rpsD – Small ribosomal subunit protein uS4 in Pseudomonas putida

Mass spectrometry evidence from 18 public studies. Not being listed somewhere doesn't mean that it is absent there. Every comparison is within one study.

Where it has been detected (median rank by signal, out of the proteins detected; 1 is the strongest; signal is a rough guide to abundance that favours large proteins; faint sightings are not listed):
- cultured cells — no. 31 of 2000 (17 studies, middle half 28 to 52)

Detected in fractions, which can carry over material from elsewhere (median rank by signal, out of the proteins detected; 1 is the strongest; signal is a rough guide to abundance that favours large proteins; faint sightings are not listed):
- cultured cells, membranes — no. 72 of 2400 (1 study)

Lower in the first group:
- membrane-enriched fraction of cultured Pseudomonas putida BIRD-1 ΔaepXVW mutant cells; 2-aminoethylphosphonate as sole phosphorus source vs low phosphate: 1.6-fold (n=3)
- Pseudomonas putida KT2440 isoprenol-producing CRISPRi strains; CRISPRi of PP_0812, PP_0815 vs control strain: 1.6-fold (n=3)
- Pseudomonas putida KT2440 isoprenol-producing CRISPRi strains; CRISPRi of PP_0813, PP_0814, PP_1769 vs control strain: 1.7-fold (n=3)
- Pseudomonas putida KT2440 isoprenol-producing CRISPRi strains; CRISPRi of PP_0813, PP_0814 vs control strain: 1.6-fold (n=3)
- Pseudomonas putida KT2440 CRISPRi strains engineered for isoprenol production; CRISPRi PP_0368+PP_0751+PP_0812+PP_0815 vs control strain: 1.8-fold (n=3)
- Pseudomonas putida KT2440 CRISPRi strains engineered for isoprenol production; CRISPRi PP_0368+PP_0751+PP_0812 vs control strain: 1.5-fold (n=3)
- Pseudomonas putida KT2440 CRISPRi strains engineered for isoprenol production; CRISPRi PP_0368+PP_0812+PP_0813+PP_0815 vs control strain: 1.8-fold (n=3)
- Pseudomonas putida KT2440 CRISPRi strains engineered for isoprenol production; CRISPRi PP_0368+PP_0812+PP_0814 vs control strain: 1.5-fold (n=3); this study has 7 more such comparisons